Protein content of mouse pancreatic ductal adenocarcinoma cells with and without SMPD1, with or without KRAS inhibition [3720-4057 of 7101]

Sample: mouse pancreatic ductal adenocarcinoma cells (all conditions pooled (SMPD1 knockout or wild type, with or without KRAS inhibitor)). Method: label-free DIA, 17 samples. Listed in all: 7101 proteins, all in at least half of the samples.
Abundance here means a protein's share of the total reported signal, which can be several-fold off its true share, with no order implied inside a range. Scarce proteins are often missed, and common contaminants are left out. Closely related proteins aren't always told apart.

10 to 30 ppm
Abcd3 [P55096]; Acadsb [Q9DBL1]; Ada [P03958]; Aftph [Q80WT5]; Ago2 [Q8CJG0]; Agpat3 [Q9D517]; Ahsa2 [Q8N9S3]; Aifm2 [Q8BUE4]; Akap8l [Q9R0L7]; Akr1b10 [G5E895]; Alad [P10518]; Aldh1l2 [Q8K009]; Aldh4a1 [Q8CHT0].
Aldh6a1 [Q9EQ20]; Anapc1 [P53995]; Anapc2 [Q8BZQ7]; Ankle2 [Q6P1H6]; Ap5s1 [A2ANC6]; Aqr [Q8CFQ3]; Arhgap27 [A2AB59]; Armc8 [Q9DBR3]; Arrb2 [Q91YI4]; Atg16l1 [Q8C0J2]; Atg2b [Q80XK6]; Atg4b [A0A0R4J065]; Atpaf2 [Q91YY4].
B3gnt3 [Q5JCS9]; Babam2 [Q8K3W0]; Bacc1 [Q9DCT6]; Bag1 [Q60739]; Bicra [F8VPZ9]; Bloc1s5 [Q8R015]; Bod1 [Q5SQY2]; Brd9 [Q3UQU0]; Ca13 [Q9D6N1]; Camk1 [Q91YS8]; Carnmt1 [Q80UY1]; Cc2d1b [Q8BRN9]; Ccdc93 [Q7TQK5].
Ccnk [O88874]; Ccny [Q8BGU5]; Cdk5rap3 [Q99LM2]; Cds2 [Q99L43]; Cebpz [A0A0R4J046]; Chmp1a [Q921W0]; Clca3a1 [Q9QX15]; Clpb [Q60649]; Cnot10 [Q8BH15]; Coa7 [Q921H9]; Cog7 [Q3UM29]; Commd5 [A0A0R4J0U7]; Commd6 [Q3V4B5].
Crebbp [P45481]; Creld1 [Q91XD7]; Csk [P41241]; Ctbs [Q8R242]; Ctcf [Q61164]; Cth [Q8VCN5]; Cux1 [P53564]; Cwc22 [Q8C5N3]; Cyp2c65 [Q148B1]; Dcaf13 [Q6PAC3]; Dcaf8 [Q8N7N5]; Ddi2 [A2ADY9]; Ddrgk1 [Q80WW9].
Ddx52 [Q8K301]; Degs1 [O09005]; Dhrs4 [Q99LB2]; Diablo [Q9JIQ3]; Dnajc3 [Q91YW3]; Dph2 [Q9CR25]; Dpp9 [Q8BVG4]; Dtd1 [Q9DD18]; Dynlt1 [P51807]; Ecpas [Q6PDI5]; Ecsit [A0A0R4J174]; Eefsec [Q9JHW4]; Efna5 [O08543].
Ehbp1l1 [E9QP49]; Eif1a [Q60872]; Eif1ad [Q3THJ3]; Eif4enif1 [Q9EST3]; Epb41 [P48193]; Eri1 [Q7TMF2]; Errfi1 [Q99JZ7]; Fam114a1 [Q9D281]; Fez2 [Q6TYB5]; Fgd4 [Q91ZT5]; Fhip2a [Q8CDM8]; Filip1l [Q6P6L0]; Fn3krp [Q8K274].
Foxg1 [Q60987]; Foxj3 [Q8BUR3]; Foxo1 [Q9R1E0]; Foxp1 [A0A0R4J282]; Frg1 [P97376]; Frmd8 [Q3UFK8]; Fsaf1 [Q8CIL4]; Gabpa [Q00422]; Galnt2 [Q6PB93]; Gamt [O35969]; Gcc1 [Q9D4H2]; Gcc2 [Q8CHG3]; Ghitm [Q91VC9].
Gid8 [Q9D7M1]; Gjb3 [P28231]; Gnptg [Q6S5C2]; Golph3l [Q8R088]; Gpalpp1 [Q69ZC8]; Gpat4 [Q8K2C8]; Gpatch11 [A0A0R4J215]; Gps2 [Q921N8]; Gpt2 [Q8BGT5]; Grb7 [Q03160]; Grk2 [Q99MK8]; Gsk3a [Q2NL51]; Gtf3c2 [D3Z7I0].
Herc4 [Q6PAV2]; Hnf1b [P27889]; Hspbap1 [Q8BK58]; Htatsf1 [Q8BGC0]; Htra1 [Q9R118]; Ifi30 [Q9ESY9]; Ifrd1 [P19182]; Ikbkg [O88522]; Ikzf5 [Q8BU00]; Imp3 [Q921Y2]; Inf2 [E9QLA5]; Ints1 [Q6P4S8]; IntS13 [Q8QZV7].
Ints6 [Q6PCM2]; Ints7 [A0A0R4J0E4]; Ints8 [Q80V86]; Ipo8 [Q7TMY7]; Isg20l2 [Q3U1G5]; Itsn2 [B2RR82]; Kank2 [Q8BX02]; Klc1 [A0A5F8MPZ2]; Klf5 [Q9Z0Z7]; Kti12 [Q9D1R2]; Lmtk2 [Q3TYD6]; Lpcat1 [Q3TFD2]; Lratd2 [D3YXJ5].
Lrpap1 [P55302]; Macf1 [F7ACR9]; Mad1l1 [Q9WTX8]; Map4k4 [A0A0A6YW53]; Mapk9 [Q9WTU6]; Mccc1 [Q99MR8]; Mcmbp [Q8R3C0]; Mcoln1 [Q99J21]; Mcrip2 [Q9CQB2]; Mdn1 [A2ANY6]; Mea1 [Q64327]; Med10 [Q9CXU0]; Med25 [Q8VCB2].
Med28 [Q920D3]; Med29 [Q9DB91]; Mettl14 [Q3UIK4]; Mfn1 [Q811U4]; Mkrn2 [Q9ERV1]; Mlst8 [Q9DCJ1]; Mnat1 [P51949]; Morc2a [Q69ZX6]; Mpi [Q924M7]; Mpp7 [G5E8S8]; Mrpl16 [Q99N93]; Mrpl44 [Q9CY73]; Mrps25 [Q9D125].
Mrps30 [Q9D0G0]; Mrps5 [Q99N87]; Mrtfb [P59759]; Myo15b [I7HPW8]; Myo19 [Q5SV80]; Nagpa [Q8BJ48]; Nat2 [P50295]; Nbas [E9Q411]; Nbr1 [P97432]; Ncbp2as2 [A0A0J9YTR2]; Ncdn [Q9Z0E0]; Ncoa4 [Q5U4H9]; Nde1 [Q9CZA6].
Ndufa6 [Q9CQZ5]; Ndufaf5 [A2APY7]; Neu1 [O35657]; Nfkb1 [P25799]; Nhlrc3 [Q8CCH2]; Noc4l [Q8BHY2]; Npc1l1 [Q6T3U4]; Npepl1 [Q6NSR8]; Npnt [Q91V88]; Nsmce3 [Q9CPR8]; Nsmce4a [G3XA30]; Nsun4 [Q9CZ57]; Nt5dc3 [Q3UHB1].
Ntmt1 [Q8R2U4]; Nup188 [Q6ZQH8]; Optn [Q8K3K8]; Oxa1l [Q8BGA9]; Parg [O88622]; Pcf11 [G3X9Z4]; Pcnt [A0A1W2P737]; Pdcd11 [Q6NS46]; Pdk1 [Q8BFP9]; Pear1 [Q8VIK5]; Pecr [Q99MZ7]; Pgs1 [Q8BHF7]; Phf14 [Q9D4H9].
Pisd [Q8BSF4]; Pola1 [P33609]; Pold2 [O35654]; Polr1f [Q78WZ7]; Ppm1f [Q8CGA0]; Prag1 [Q571I4]; Prim2 [P33610]; Prp4k [Q61136]; Prrc2b [F8WHT3]; Psmg2 [Q9EST4]; Ptges2 [Q8BWM0]; Ptpmt1 [Q66GT5]; Ptpn1 [P35821].
Ptpn21 [G5E8J4]; Ptpn6 [P29351]; Ptpre [A0A1B0GRT6]; Ptprf [A2A8L5]; Ptprk [B2RRF0]; Ptrh1 [Q8BW00]; Pxk [Q8BX57]; UPF0488 protein C8orf33 homolog (Q3U6N9); Uncharacterized protein C6orf132 homolog (Q91Z58); Rab12 [P35283]; Rasa3 [Q60790]; Rbbp9 [O88851]; Rexo4 [Q6PAQ4].
Rflnb [Q5SVD0]; Rhpn2 [Q8BWR8]; Rnf185 [Q91YT2]; Rnf214 [Q8BFU3]; Rprd2 [Q6NXI6]; Rrp1b [Q91YK2]; Sap30 [O88574]; Scrn2 [Q8VCA8]; Sec14l1 [A8Y5H7]; Sec24a [Q3U2P1]; Sema3c [Q62181]; Sepsecs [Q6P6M7]; Serpinb5 [P70124].
Setd3 [Q91WC0]; Sh3bgrl2 [Q8BG73]; Sh3bp4 [Q921I6]; Shb [Q6PD21]; Shcbp1 [Q9Z179]; Sil1 [Q9EPK6]; Sin3b [Q62141]; Sipa1l3 [G3X9J0]; Slc12a9 [Q99MR3]; Slc35b1 [P97858]; Slc35b2 [Q91ZN5]; Smim14 [Q91VT8]; Snta1 [A2AKD7].
Sorbs1 [E9QNA7]; Spg11 [Q3UHA3]; Sphk2 [Q9JIA7]; Srgap2 [Q91Z67]; Ssh3 [Q8K330]; Stag1 [Q9D3E6]; Strip1 [Q8C079]; Stx16 [Q8BVI5]; Stxbp1 [O08599]; Stxbp6 [Q3TYA4]; Supv3l1 [Q80YD1]; Surf1 [P09925]; Surf2 [P09926].
Suz12 [Q80U70]; Syngr1 [O55100]; Syvn1 [A0A0R4J1R1]; Taf10 [Q8K0H5]; Taf6 [Q62311]; Tbc1d8b [A3KGB4]; Tbl2 [Q9R099]; Tead1 [E9PZ73]; Terf2ip [Q91VL8]; Thoc5 [A0A0R4J0J6]; Tlcd1 [Q99JT6]; Tm2d3 [Q8BJ83]; Tmem263 [Q9DAM7].
Tmem70 [Q921N7]; Tmem98 [Q91X86]; Tnrc6b [Q8BKI2]; Top3b [Q9Z321]; Trmt2a [Q8BNV1]; Tstd3 [Q9D0B5]; Ttc27 [Q8CD92]; Ttc33 [Q9D6K7]; Ttc9c [Q810A3]; Txnl4a [P83877]; Ube2c [Q9D1C1]; Ube2f [Q9CY34]; Ube2j1 [Q9JJZ4].
Uckl1 [Q91YL3]; Uevld [Q3U1V6]; Uhrf2 [Q7TMI3]; Uqcc6 [Q8BTC1]; Uri1 [Q3TLD5]; Utp4 [Q8R2N2]; Utp6 [Q8VCY6]; Vezf1 [Q5SXC4]; Vps26c [O35075]; Vps37b [Q8R0J7]; Vps37c [Q8R105]; Vps41 [Q5KU39]; Vps45 [P97390].
Wasf1 [Q8R5H6]; Washc3 [Q9CR27]; Wbp4 [Q61048]; Wdr11 [Q8K1X1]; Wdr33 [Q8K4P0]; Wdr45b [Q9CR39]; Wdr46 [Q9Z0H1]; Wdr75 [Q3U821]; Wls [Q6DID7]; Xpo4 [Q9ESJ0]; Yipf3 [Q3UDR8]; Ypel5 [P62700]; Yy1 [Q00899].
Zbtb8os [Q505B7]; Zcchc4 [Q8BKW4]; Zcchc9 [Q8R1J3]; Zdhhc17 [Q80TN5]; Zdhhc6 [Q9CPV7]; Zfand1 [Q8BFR6]; Zfp638 [A0A0N4SV80]; Zmym3 [Q9JLM4]; Zmynd8 [A2A483]; Znf428 [Q8C1M2]; Znf622 [Q91VY9]; Znf800 [Q0VEE6]; Zzz3 [Q6KAQ7].